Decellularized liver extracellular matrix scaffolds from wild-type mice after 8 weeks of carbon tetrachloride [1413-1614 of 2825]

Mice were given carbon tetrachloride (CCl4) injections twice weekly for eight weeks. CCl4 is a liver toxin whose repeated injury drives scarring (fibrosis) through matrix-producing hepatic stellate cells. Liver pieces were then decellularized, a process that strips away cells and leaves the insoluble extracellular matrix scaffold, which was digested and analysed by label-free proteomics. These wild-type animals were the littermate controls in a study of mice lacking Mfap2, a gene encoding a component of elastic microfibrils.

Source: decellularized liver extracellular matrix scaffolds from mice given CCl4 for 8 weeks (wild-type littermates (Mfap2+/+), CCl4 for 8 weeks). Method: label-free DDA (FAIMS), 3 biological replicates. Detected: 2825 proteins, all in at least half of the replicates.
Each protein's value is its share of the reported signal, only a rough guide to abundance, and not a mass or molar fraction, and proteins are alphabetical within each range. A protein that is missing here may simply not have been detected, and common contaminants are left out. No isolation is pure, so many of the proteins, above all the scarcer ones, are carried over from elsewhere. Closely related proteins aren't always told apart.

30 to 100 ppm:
gene	protein_name	usual_location
Aimp1	Aminoacyl tRNA synthase complex-interacting multifunctional protein 1	
Aldh7a1	Aldehyde dehydrogenase (NAD(+))	
Api5	Apoptosis inhibitor 5	nucleus and cytoplasm
Aprt	Adenine phosphoribosyltransferase	cytoplasm
Arglu1	Arginine and glutamate-rich protein 1	nucleus and chromosome
Bbox1	Gamma-butyrobetaine dioxygenase	cytoplasm
Camk2d	Calcium/calmodulin-dependent protein kinase	
Ccdc88b	Coiled-coil domain-containing protein 88B	
Celf2	CUGBP Elav-like family member 2	
Ckap5	Cytoskeleton-associated protein 5	
Cnbp	CCHC-type zinc finger nucleic acid binding protein	nucleus and cytoplasm
Drg2	Developmentally-regulated GTP-binding protein 2	nucleus and cytoplasm
Dsg2	Desmoglein-2	cell membrane and cell junction
Dynll1	Dynein light chain 1, cytoplasmic	cytoplasm and cytoskeleton
Egfl7	Epidermal growth factor-like protein 7	secreted and extracellular space
Eif2a	Eukaryotic translation initiation factor 2A	
Eif3e	Eukaryotic translation initiation factor 3 subunit E	cytoplasm and nucleus
Fah	Fumarylacetoacetase	
Fli1	Friend leukemia integration 1 transcription factor	nucleus
Frg1	Protein FRG1	nucleus and cajal body
Gbe1	1,4-alpha-glucan-branching enzyme	
Gch1	GTP cyclohydrolase 1	cytoplasm and nucleus
Gclc	Glutamate--cysteine ligase catalytic subunit	
Grb14	Growth factor receptor-bound protein 14	cytoplasm and endosome membrane
Hsd11b1	11-beta-hydroxysteroid dehydrogenase 1	endoplasmic reticulum
Hsd3b3	3 beta-hydroxysteroid dehydrogenase/Delta 5-->4-isomerase type 3	endoplasmic reticulum and mitochondrion
Iars1	Isoleucine--tRNA ligase, cytoplasmic	cytoplasm and cytosol
Inppl1	Phosphatidylinositol-3,4,5-trisphosphate 5-phosphatase	
Mettl7a1	Methyltransferase-like 7A1	
Mindy1	Ubiquitin carboxyl-terminal hydrolase MINDY-1	
Mlycd	Malonyl-CoA decarboxylase, mitochondrial	cytoplasm and mitochondrion
Mtm1	Myotubularin	cytoplasm and cell membrane
Nipsnap1	Protein NipSnap homolog 1	mitochondrion
Nufip2	FMR1-interacting protein NUFIP2	nucleus and cytoplasm
Paics	Bifunctional phosphoribosylaminoimidazole carboxylase/phosphoribosylaminoimidazole succinocarboxamide synthetase	
Pepd	Xaa-Pro dipeptidase	
Pfdn6	Prefoldin subunit 6	
Pkn2	Serine/threonine-protein kinase N2	cytoplasm and nucleus
Pold2	DNA polymerase delta subunit 2	nucleus
Poldip2	Polymerase delta-interacting protein 2	
Ppm1f	Protein phosphatase 1F	
Psmd13	26S proteasome non-ATPase regulatory subunit 13	
Pter	Parathion hydrolase-related protein	
Rnf181	E3 ubiquitin-protein ligase RNF181	
Rpl10	60S ribosomal protein L10	
Rps7	Small ribosomal subunit protein eS7	cytoplasm and cytoskeleton
Sarnp	SAP domain-containing ribonucleoprotein	nucleus
Sbf1	Myotubularin-related protein 5	cytoplasm and perinuclear region
Sf3a1	Splicing factor 3A subunit 1	nucleus
Snu13	NHP2-like protein 1	nucleus and nucleolus
Srsf10	Serine/arginine-rich-splicing factor 10	
Stk10	Serine/threonine-protein kinase 10	cell membrane
Stxbp3	Syntaxin-binding protein 3	cytoplasm and cytosol
Tbc1d2b	TBC1 domain family member 2B	early endosome
Tfam	Transcription factor A, mitochondrial	
Timm44	Mitochondrial import inner membrane translocase subunit TIM44	mitochondrion
Trim12c	Tripartite motif-containing 12C	
Ugp2	UTP--glucose-1-phosphate uridylyltransferase	cytoplasm
Znf622	Cytoplasmic 60S subunit biogenesis factor ZNF622	cytoplasm and nucleus

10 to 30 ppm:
gene	description	usual_location
Abcd3	ATP-binding cassette sub-family D member 3	peroxisome
Ablim1	Actin-binding LIM protein 1	
Acot2	Acyl-coenzyme A thioesterase 2, mitochondrial	mitochondrion
Actr2	Actin-related protein 2	cytoplasm and cytoskeleton
Akap13	A-kinase anchor protein 13	
Anks1	Ankyrin repeat and SAM domain containing 1	
Anp32a	Acidic leucine-rich nuclear phosphoprotein 32 family member A	
Anxa5	Annexin A5	
Apaf1	Apaf1 protein	
Apex1	DNA-(apurinic or apyrimidinic site) endonuclease	
Arhgdib	Rho GDP-dissociation inhibitor 2	cytoplasm and cytosol
Arhgef12	Rho guanine nucleotide exchange factor 12	cytoplasm and membrane
Arl1	ADP-ribosylation factor-like protein 1	Golgi and membrane
Arl3	ADP-ribosylation factor-like protein 3	Golgi and cytoplasm
Btf3	Transcription factor BTF3	cytoplasm and nucleus
Camk1	Calcium/calmodulin-dependent protein kinase type 1	cytoplasm and nucleus
Capg	Macrophage-capping protein	
Cenpv	Centromere protein V	chromosome and centromere
Ces1c	Carboxylesterase 1C	endoplasmic reticulum
Cnnm3	Metal transporter CNNM3	cell membrane
Cops5	COP9 signalosome complex subunit 5	cytoplasm and cytosol
Copz1	Coatomer subunit zeta-1	cytoplasm and Golgi
Cpb2	Carboxypeptidase B2	secreted
Crkl	Crk-like protein	
Csnk1d	Casein kinase I isoform delta	cytoplasm and nucleus
Cstb	Cystatin-B	cytoplasm
Ctu2	Cytoplasmic tRNA 2-thiolation protein 2	
Cyp2c70	Cytochrome P450 2C70	endoplasmic reticulum and microsome membrane
Cyp4a10	Cytochrome P450 4A10	
Dag1	Dystroglycan 1	secreted and extracellular space
Dctn2	Dynactin subunit 2	cytoplasm and cytoskeleton
Dhcr24	Delta(24)-sterol reductase	endoplasmic reticulum and Golgi
Dpyd	Dihydropyrimidine dehydrogenase [NADP(+)]	cytoplasm
Epb41l2	Band 4.1-like protein 2	cytoplasm and cytoskeleton
Epn1	Epsin-1	cytoplasm and cell membrane
Farp2	FERM, ARHGEF and pleckstrin domain-containing protein 2	
Fh	Fumarate hydratase, mitochondrial	mitochondrion and cytoplasm
Fhip2a	FHF complex subunit HOOK interacting protein 2A	
Flnb	Filamin-B	cytoplasm and cell cortex
Fmr1	Synaptic functional regulator FMR1	
Gamt	Guanidinoacetate N-methyltransferase	cell projection and microvillus
Gapvd1	GTPase-activating protein and VPS9 domain-containing protein 1	membrane and endosome
Gas2	Growth arrest-specific protein 2	cytoplasm and cytoskeleton
Gipc1	PDZ domain-containing protein GIPC1	cytoplasm and membrane
Gm21992	Predicted gene 21992	
Gm28036	Predicted gene, 28036	
Got1	Aspartate aminotransferase, cytoplasmic	cytoplasm
Grpel1	GrpE protein homolog 1, mitochondrial	mitochondrion
Gstt2	Glutathione S-transferase theta-2	cytoplasm and cytosol
Gtf2f2	General transcription factor IIF subunit 2	nucleus
Hs3st3a1	Heparan sulfate glucosamine 3-O-sulfotransferase 3A1	Golgi
Hsd17b2	Estradiol 17-beta-dehydrogenase 2	endoplasmic reticulum
Impdh2	Inosine-5'-monophosphate dehydrogenase 2	cytoplasm and nucleus
Inpp5d	Phosphatidylinositol 3,4,5-trisphosphate 5-phosphatase 1	cytoplasm and cell membrane
Irgm1	Immunity-related GTPase family M protein 1	Golgi and cell membrane
Itih2	Inter-alpha-trypsin inhibitor heavy chain H2	secreted
Itih3	Inter-alpha-trypsin inhibitor heavy chain H3	secreted
Klc1	Kinesin light chain	
Kng2	Kininogen 2	
Kpna4	Importin subunit alpha-3	cytoplasm and nucleus
Kpna6	Importin subunit alpha	
Larp4	La-related protein 4	
Lcn2	Neutrophil gelatinase-associated lipocalin	secreted and cytoplasmic granule lumen
Lox	Protein-lysine 6-oxidase	secreted and extracellular space
Lsm14a	Protein LSM14 homolog A	cytoplasm and p-body
Lsr	Lipolysis-stimulated lipoprotein receptor	cell membrane and cell junction
Mark2	Non-specific serine/threonine protein kinase	
Mcm7	DNA replication licensing factor MCM7	nucleus and chromosome
Mink1	Misshapen-like kinase 1	
Mmaa	Methylmalonic aciduria type A homolog, mitochondrial	mitochondrion and cytoplasm
Mpdz	Multiple PDZ domain protein	cell membrane and apical cell membrane
Mrpl14	Large ribosomal subunit protein uL14m	mitochondrion
Msrb2	Methionine-R-sulfoxide reductase B2, mitochondrial	mitochondrion
Mtap	S-methyl-5'-thioadenosine phosphorylase	cytoplasm and nucleus
Mtarc2	Mitochondrial amidoxime reducing component 2	mitochondrion and peroxisome
Myo6	Unconventional myosin-6	
Ncf1	Neutrophil cytosol factor 1	cytoplasm and cytosol
Nfs1	Cysteine desulfurase	mitochondrion
Nherf2	Na(+)/H(+) exchange regulatory cofactor NHE-RF2	endomembrane system and nucleus
Nmral1	NmrA-like family domain-containing protein 1	
Nmt1	Glycylpeptide N-tetradecanoyltransferase 1	cytoplasm and cytosol
Nop2	Probable 28S rRNA (cytosine-C(5))-methyltransferase	
Nxf1	Nuclear RNA export factor 1	nucleus and nucleoplasm
Oas3	2'-5'-oligoadenylate synthase 3	cytoplasm and nucleus
Orm1	Alpha-1-acid glycoprotein 1	secreted
Oxr1	Oxidation resistance protein 1	
Pacsin2	Protein kinase C and casein kinase substrate in neurons protein 2	cytoplasm and cytoskeleton
Pelo	Protein pelota homolog	cytoplasm
Plekho2	Pleckstrin homology domain-containing family O member 2	
Plin3	Perilipin-3	lipid droplet and endosome membrane
Pml	Protein PML	nucleus and nucleoplasm
Pnp	Purine nucleoside phosphorylase	
Ppme1	Protein phosphatase methylesterase 1	
Prg4	Proteoglycan 4	
Prpf31	U4/U6 small nuclear ribonucleoprotein Prp31	nucleus and cajal body
Psma1	Proteasome subunit alpha type-1	
Psmd2	26S proteasome non-ATPase regulatory subunit 2	
Pspc1	Paraspeckle component 1	nucleus and nucleolus
Ptpn12	Tyrosine-protein phosphatase non-receptor type 12	cytoplasm and cell junction
Pus1	tRNA pseudouridine synthase A	
Rab21	Ras-related protein Rab-21	endoplasmic reticulum and Golgi
Rab6a	Ras-related protein Rab-6A	Golgi and cytoplasmic vesicle
Ranbp1	Ran-specific GTPase-activating protein	
Rasa3	Ras GTPase-activating protein 3	
Rbm10	RNA-binding protein 10	nucleus
Rcc1	Regulator of chromosome condensation	nucleus and chromosome
Rdh16	Retinol dehydrogenase 16	endoplasmic reticulum and microsome membrane
Rela	Transcription factor p65	nucleus and cytoplasm
Rgn	Regucalcin	cytoplasm
Rhod	Rho-related GTP-binding protein RhoD	cell membrane and early endosome
Riok1	Serine/threonine-protein kinase RIO1	cytoplasm and cytosol
Rnmt	mRNA cap guanine-N(7) methyltransferase	nucleus
Rpl17	Large ribosomal subunit protein uL22	cytoplasm
Rpl35	Large ribosomal subunit protein uL29	cytoplasm
Scfd1	Sec1 family domain-containing protein 1	cytoplasm and endoplasmic reticulum
Scyl1	N-terminal kinase-like protein	cytoplasm and cytoskeleton
Sec16b	Protein transport protein Sec16B	endoplasmic reticulum and Golgi
Sec24b	Sec24-related gene family, member B (S. cerevisiae)	
Sepsecs	O-phosphoseryl-tRNA(Sec) selenium transferase	cytoplasm
Sf3b6	Splicing factor 3B subunit 6	nucleus
Shtn1	Shootin-1	perikaryon and cell projection
Smad1	Mothers against decapentaplegic homolog 1	cytoplasm and nucleus
Srr	Serine racemase	
Tacc1	Transforming acidic coiled-coil-containing protein 1	cytoplasm and nucleus
Tacc2	Transforming acidic coiled-coil-containing protein 2	
Tkt	Transketolase	
Tmed10	Transmembrane emp24 domain-containing protein 10	endoplasmic reticulum and Golgi
Tnip1	TNFAIP3-interacting protein 1	
Txnrd1	Thioredoxin reductase 1, cytoplasmic	cytoplasm
Ubap2l	Ubiquitin-associated protein 2-like	
Ubtf	Nucleolar transcription factor 1	
Ugt2a3	UDP-glucuronosyltransferase 2A3	membrane
Ugt3a2	UDP-glucuronosyltransferase 3A2	membrane
Uqcrfs1	Cytochrome b-c1 complex subunit Rieske, mitochondrial	mitochondrion
Usf2	Upstream stimulatory factor 2	
Vasp	Vasodilator-stimulated phosphoprotein	cytoplasm and cytoskeleton
Vps36	Vacuolar protein-sorting-associated protein 36	cytoplasm and endosome
Vps52	Vacuolar protein sorting-associated protein 52 homolog	Golgi and endosome membrane
Wasl	Actin nucleation-promoting factor WASL	cytoplasm and cytoskeleton
Yes1	Tyrosine-protein kinase Yes	cell membrane and cytoplasm
Ykt6	Synaptobrevin homolog YKT6	cytoplasm and cytosol
Ythdf2	YTH domain-containing family protein 2	cytoplasm and cytosol
Ywhab	14-3-3 protein beta/alpha	cytoplasm and melanosome